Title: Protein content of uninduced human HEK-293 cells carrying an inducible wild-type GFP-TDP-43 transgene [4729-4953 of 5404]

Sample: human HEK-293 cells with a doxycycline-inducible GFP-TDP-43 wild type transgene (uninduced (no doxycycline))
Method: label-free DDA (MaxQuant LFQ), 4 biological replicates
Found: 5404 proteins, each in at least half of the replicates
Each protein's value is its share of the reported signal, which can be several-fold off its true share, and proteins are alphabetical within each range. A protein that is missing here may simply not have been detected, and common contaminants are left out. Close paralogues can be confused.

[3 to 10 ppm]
gene,accession,description
ACADS,P16219,"Short-chain specific acyl-CoA dehydrogenase, mitochondrial"
ACSF3,Q4G176,"Malonate--CoA ligase ACSF3, mitochondrial"
ACTR6,Q9GZN1,Actin-related protein 6
ADAM17,P78536,Disintegrin and metalloproteinase domain-containing protein 17
ADAM9,Q13443,Disintegrin and metalloproteinase domain-containing protein 9
ADAMTS1,Q9UHI8,A disintegrin and metalloproteinase with thrombospondin motifs 1
AFTPH,Q6ULP2,Aftiphilin
AHNAK2,Q8IVF2,Protein AHNAK2
AKT1,P31749,RAC-alpha serine/threonine-protein kinase
ALG9,Q9H6U8,"Alpha-1,2-mannosyltransferase ALG9"
ALKBH3,Q96Q83,Alpha-ketoglutarate-dependent dioxygenase alkB homolog 3
AMFR,Q9UKV5,E3 ubiquitin-protein ligase AMFR
ANAPC4,Q9UJX5,Anaphase-promoting complex subunit 4
APAF1,O14727,Apoptotic protease-activating factor 1
APC,P25054,Adenomatous polyposis coli protein
ARAP1,Q96P48,"Arf-GAP with Rho-GAP domain, ANK repeat and PH domain-containing protein 1"
ARHGAP12,Q8IWW6,Rho GTPase-activating protein 12
ARID3B,Q8IVW6,AT-rich interactive domain-containing protein 3B
ARL14EP,Q8N8R7,ARL14 effector protein
ARL6IP1,Q15041,ADP-ribosylation factor-like protein 6-interacting protein 1
ARMC8,Q8IUR7,Armadillo repeat-containing protein 8
ARMC9,Q7Z3E5,LisH domain-containing protein ARMC9
ARMH3,Q5T2E6,Armadillo-like helical domain-containing protein 3
ARNT,P27540,Aryl hydrocarbon receptor nuclear translocator
ATAD2B,Q9ULI0,ATPase family AAA domain-containing protein 2B
ATP13A3,Q9H7F0,Polyamine-transporting ATPase 13A3
BAP1,Q92560,Ubiquitin carboxyl-terminal hydrolase BAP1
BARGIN/SH3BP1,Q6ZT62,Bargin
BCAS3,Q9H6U6,BCAS3 microtubule associated cell migration factor
BLTP2,Q14667,Bridge-like lipid transfer protein family member 2
BORCS6,Q96GS4,BLOC-1-related complex subunit 6
C15orf39,Q6ZRI6,Uncharacterized protein C15orf39
C17orf75,Q9HAS0,Protein Njmu-R1
CDCA5,Q96FF9,Sororin
CDK8,P49336,Cyclin-dependent kinase 8
CEBPB,P17676,CCAAT/enhancer-binding protein beta
CEP44,Q9C0F1,Centrosomal protein of 44 kDa
CHCHD10,Q8WYQ3,"Coiled-coil-helix-coiled-coil-helix domain-containing protein 10, mitochondrial"
CHDH,Q8NE62,"Choline dehydrogenase, mitochondrial"
CHMP3,Q9Y3E7,Charged multivesicular body protein 3
CHP1,Q99653,Calcineurin B homologous protein 1
CHST14,Q8NCH0,Carbohydrate sulfotransferase 14
CHTF18,Q8WVB6,Chromosome transmission fidelity protein 18 homolog
CIAO3,Q9H6Q4,Cytosolic iron-sulfur assembly component 3
CLN5,O75503,Bis(monoacylglycero)phosphate synthase CLN5
COG8,Q96MW5,Conserved oligomeric Golgi complex subunit 8
COQ7,Q99807,"NADPH-dependent 3-demethoxyubiquinone 3-hydroxylase, mitochondrial"
CORO1A,P31146,Coronin-1A
CREBBP,Q92793,CREB-binding protein
CSNK1D,P48730,Casein kinase I isoform delta
CWF19L2,Q2TBE0,CWF19-like protein 2
DCAF16,Q9NXF7,DDB1- and CUL4-associated factor 16
DCAF6,Q58WW2,DDB1- and CUL4-associated factor 6
DDHD2,O94830,Triacylglycerol hydrolase DDHD2
DHRS3,O75911,Short-chain dehydrogenase/reductase 3
DNAJC12,Q9UKB3,DnaJ homolog subfamily C member 12
DPY19L1,Q2PZI1,Protein C-mannosyl-transferase DPY19L1
DROSHA,Q9NRR4,Ribonuclease 3
DYM,Q7RTS9,Dymeclin
EEF1AKMT1,Q8WVE0,EEF1A lysine methyltransferase 1
EEF2K,O00418,Eukaryotic elongation factor 2 kinase
EFHD1,Q9BUP0,EF-hand domain-containing protein D1
ELF2,Q15723,ETS-related transcription factor Elf-2
EME1,Q96AY2,Structure-specific endonuclease subunit EME1
ERCC1,P07992,DNA excision repair protein ERCC-1
ERICH1,Q86X53,Glutamate-rich protein 1
EVI5,O60447,Ecotropic viral integration site 5 protein homolog
EXOC6B,Q9Y2D4,Exocyst complex component 6B
FAAH,O00519,Fatty-acid amide hydrolase 1
FAH,P16930,Fumarylacetoacetase
FASTKD5,Q7L8L6,"FAST kinase domain-containing protein 5, mitochondrial"
FBRS,Q9HAH7,Probable fibrosin-1
FBXO28,Q9NVF7,F-box only protein 28
FKBPL,Q9UIM3,FK506-binding protein-like
FOXJ3,Q9UPW0,Forkhead box protein J3
FRA10AC1,Q70Z53,Protein FRA10AC1
FRYL,O94915,Protein furry homolog-like
FSTL1,Q12841,Follistatin-related protein 1
GALE,Q14376,UDP-glucose 4-epimerase
GMEB1,Q9Y692,Glucocorticoid modulatory element-binding protein 1
GPAA1,O43292,GPI-anchor transamidase component GPAA1
GRPEL2,Q8TAA5,"GrpE protein homolog 2, mitochondrial"
GTF2H3,Q13889,General transcription factor IIH subunit 3
HELB,Q8NG08,DNA helicase B
HIRA,P54198,Protein HIRA
Hygromycin_resistance,Hygromycin_resistance,
ICE2,Q659A1,Little elongation complex subunit 2
IFI35,P80217,Interferon-induced 35 kDa protein
IFT46,Q9NQC8,Intraflagellar transport protein 46 homolog
IGF1R,P08069,Insulin-like growth factor 1 receptor
IKBKB,O14920,Inhibitor of nuclear factor kappa-B kinase subunit beta
ING4,Q9UNL4,Inhibitor of growth protein 4
INTS12,Q96CB8,Integrator complex subunit 12
ITPR1,Q14643,"Inositol 1,4,5-trisphosphate-gated calcium channel ITPR1"
JMJD1C,Q15652,Probable JmjC domain-containing histone demethylation protein 2C
KAT2A/KAT2B,Q92830,Histone acetyltransferase KAT2A
KCMF1,Q9P0J7,E3 ubiquitin-protein ligase KCMF1
KDM4A,O75164,Lysine-specific demethylase 4A
KDM5A,P29375,Lysine-specific demethylase 5A
KEAP1,Q14145,Kelch-like ECH-associated protein 1
KIF13B,Q9NQT8,Kinesin-like protein KIF13B
KIF7,Q2M1P5,Kinesin-like protein KIF7
KLHL13/KLHL9,Q9P2N7,Kelch-like protein 13
KLHL22,Q53GT1,Kelch-like protein 22
LACTB,P83111,"Serine beta-lactamase-like protein LACTB, mitochondrial"
LGALS1,P09382,Galectin-1
LIAT1,Q6ZQX7,Protein LIAT1
LRR1,Q96L50,Leucine-rich repeat protein 1
LRRC20,Q8TCA0,Leucine-rich repeat-containing protein 20
MBD2,Q9UBB5,Methyl-CpG-binding domain protein 2
MBIP,Q9NS73,MAP3K12-binding inhibitory protein 1
MED26,O95402,Mediator of RNA polymerase II transcription subunit 26
MED6,O75586,Mediator of RNA polymerase II transcription subunit 6
MEN1,O00255,Menin
METTL16,Q86W50,RNA N(6)-adenosine-methyltransferase METTL16
MKRN1,Q9UHC7,E3 ubiquitin-protein ligase makorin-1
MOB2,Q70IA6,MOB kinase activator 2
MRPL27,Q9P0M9,Large ribosomal subunit protein bL27m
MRS2,Q9HD23,"Magnesium transporter MRS2 homolog, mitochondrial"
MSRA,Q9UJ68,Mitochondrial peptide methionine sulfoxide reductase
MSRB3,Q8IXL7,Methionine-R-sulfoxide reductase B3
MTMR2,Q13614,"Phosphatidylinositol-3,5-bisphosphate 3-phosphatase MTMR2"
MVK,Q03426,Mevalonate kinase
MYO9B,Q13459,Unconventional myosin-IXb
NARS2,Q96I59,Asparaginyl-tRNA synthetase
NCOA3,Q9Y6Q9,Nuclear receptor coactivator 3
NDUFA6,P56556,NADH dehydrogenase [ubiquinone] 1 alpha subcomplex subunit 6
NEU1,Q99519,Sialidase-1
NEXN,Q0ZGT2,Nexilin
NME3,Q13232,Nucleoside diphosphate kinase 3
NOL12,Q9UGY1,Nucleolar protein 12
NT5C,Q8TCD5,"5'(3')-deoxyribonucleotidase, cytosolic type"
NUBP2,Q9Y5Y2,Cytosolic Fe-S cluster assembly factor NUBP2
NUDT10/NUDT11,Q8NFP7,Diphosphoinositol polyphosphate phosphohydrolase 3-alpha
NUMBL,Q9Y6R0,Numb-like protein
OSGEPL1,Q9H4B0,"tRNA N6-adenosine threonylcarbamoyltransferase, mitochondrial"
PAG1,Q9NWQ8,Phosphoprotein associated with glycosphingolipid-enriched microdomains 1
PFKFB2,O60825,"6-phosphofructo-2-kinase/fructose-2,6-bisphosphatase 2"
PFKFB3,Q16875,"6-phosphofructo-2-kinase/fructose-2,6-bisphosphatase 3"
PHC3,Q8NDX5,Polyhomeotic-like protein 3
PIEZO1,Q92508,Piezo-type mechanosensitive ion channel component 1
PIK3R1,P27986,Phosphatidylinositol 3-kinase regulatory subunit alpha
PIP4P1,Q86T03,"Type 1 phosphatidylinositol 4,5-bisphosphate 4-phosphatase"
PKP4,Q99569,Plakophilin-4
PMM1,Q92871,Phosphomannomutase 1
PMS2,P54278,Mismatch repair endonuclease PMS2
POLR2M,P0CAP2,DNA-directed RNA polymerase II subunit GRINL1A
POLR3G,O15318,DNA-directed RNA polymerase III subunit RPC7
POMGNT2,Q8NAT1,"Protein O-linked-mannose beta-1,4-N-acetylglucosaminyltransferase 2"
PRKAA2,P54646,5'-AMP-activated protein kinase catalytic subunit alpha-2
PRKAR1B,P31321,cAMP-dependent protein kinase type I-beta regulatory subunit
PRPF18,Q99633,Pre-mRNA-splicing factor 18
PRR12,Q9ULL5,Proline-rich protein 12
PSMF1,Q92530,Proteasome inhibitor PI31 subunit
PTAR1,Q7Z6K3,Protein prenyltransferase alpha subunit repeat-containing protein 1
PTTG1/PTTG2,O95997,Securin
PYGO2,Q9BRQ0,Pygopus homolog 2
Q6ZSR9,Q6ZSR9,Uncharacterized protein FLJ45252
RAB11FIP5,Q9BXF6,Rab11 family-interacting protein 5
RAB4A,P20338,Ras-related protein Rab-4A
RALBP1,Q15311,RalA-binding protein 1
RBSN,Q9H1K0,Rabenosyn-5
RCC1L,Q96I51,RCC1-like G exchanging factor-like protein
RFK,Q969G6,Riboflavin kinase
RNF14,Q9UBS8,E3 ubiquitin-protein ligase RNF14
RP9,Q8TA86,Retinitis pigmentosa 9 protein
RPS6KB2,Q9UBS0,Ribosomal protein S6 kinase beta-2
RRAGA/RRAGB,Q7L523,Ras-related GTP-binding protein A
RTL8A/RTL8C/RTL8B,Q9BWD3,Retrotransposon Gag-like protein 8A
RUFY2,Q8WXA3,RUN and FYVE domain-containing protein 2
RUSC1,Q9BVN2,AP-4 complex accessory subunit RUSC1
SCFD2,Q8WU76,Sec1 family domain-containing protein 2
SESN2,P58004,Sestrin-2
SGO1,Q5FBB7,Shugoshin 1
SH3BP4,Q9P0V3,SH3 domain-binding protein 4
SHC1,P29353,SHC-transforming protein 1
SIX1,Q15475,Homeobox protein SIX1
SLC1A4,P43007,Neutral amino acid transporter A
SLC25A21,Q9BQT8,Mitochondrial 2-oxodicarboxylate carrier
SLC38A1,Q9H2H9,Sodium-coupled neutral amino acid symporter 1
SLC7A2,P52569,Cationic amino acid transporter 2
SNTB1,Q13884,Beta-1-syntrophin
SQOR,Q9Y6N5,"Sulfide:quinone oxidoreductase, mitochondrial"
SRSF8,Q9BRL6,Serine/arginine-rich splicing factor 8
STIM2,Q9P246,Stromal interaction molecule 2
STK39,Q9UEW8,STE20/SPS1-related proline-alanine-rich protein kinase
STMN3,Q9NZ72,Stathmin-3
STX3,Q13277,Syntaxin-3
SYNE1,Q8NF91,Nesprin-1
TAF1/TAF1L,P21675,Transcription initiation factor TFIID subunit 1
TAF5,Q15542,Transcription initiation factor TFIID subunit 5
TAP1,Q03518,Antigen peptide transporter 1
TARS3,A2RTX5,"Threonine--tRNA ligase 2, cytoplasmic"
TASOR2,Q5VWN6,Protein TASOR 2
THAP12,O43422,52 kDa repressor of the inhibitor of the protein kinase
TJAP1,Q5JTD0,Tight junction-associated protein 1
TMEM106B,Q9NUM4,Transmembrane protein 106B
TMEM11,P17152,"Transmembrane protein 11, mitochondrial"
TMEM222,Q9H0R3,Transmembrane protein 222
TMEM223,A0PJW6,Transmembrane protein 223
TMEM87A,Q8NBN3,Transmembrane protein 87A
TOP3B,O95985,DNA topoisomerase 3-beta-1
TPBG,Q13641,Trophoblast glycoprotein
TRAF6,Q9Y4K3,TNF receptor-associated factor 6
TYSND1,Q2T9J0,Peroxisomal leader peptide-processing protease
UBAC2,Q8NBM4,Ubiquitin-associated domain-containing protein 2
UBE2F,Q969M7,NEDD8-conjugating enzyme UBE2F
UBN2,Q6ZU65,Ubinuclein-2
ULBP2/RAET1L/RAET1G,Q9BZM5,UL16-binding protein 2
ULBP3,Q9BZM4,UL16-binding protein 3
UPRT,Q96BW1,Uracil phosphoribosyltransferase homolog
USP20,Q9Y2K6,Ubiquitin carboxyl-terminal hydrolase 20
VPS72,Q15906,Vacuolar protein sorting-associated protein 72 homolog
VRK2,Q86Y07,Serine/threonine-protein kinase VRK2
WDR37,Q9Y2I8,WD repeat-containing protein 37
WDR83,Q9BRX9,WD repeat domain-containing protein 83
XPO4,Q9C0E2,Exportin-4
XPO6,Q96QU8,Exportin-6
ZBTB21,Q9ULJ3,Zinc finger and BTB domain-containing protein 21
ZC2HC1A,Q96GY0,Zinc finger C2HC domain-containing protein 1A
ZFP91,Q96JP5,E3 ubiquitin-protein ligase ZFP91
ZHX2,Q9Y6X8,Zinc fingers and homeoboxes protein 2
ZNF217,O75362,Zinc finger protein 217
ZNF615,Q8N8J6,Zinc finger protein 615
ZSWIM8,A7E2V4,Zinc finger SWIM domain-containing protein 8